# NCU03988 (60S ribosomal protein L18) in Neurospora crassa [Q7RXJ4]

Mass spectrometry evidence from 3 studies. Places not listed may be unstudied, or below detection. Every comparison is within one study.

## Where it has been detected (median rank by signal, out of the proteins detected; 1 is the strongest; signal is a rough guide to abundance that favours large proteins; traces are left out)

- cultured cells [rank 260 of 3200 (2 studies, 97 to 430)]
- mycelium [rank 500 of 3600 (1 study)]
- conidia [rank 890 of 3600 (1 study)]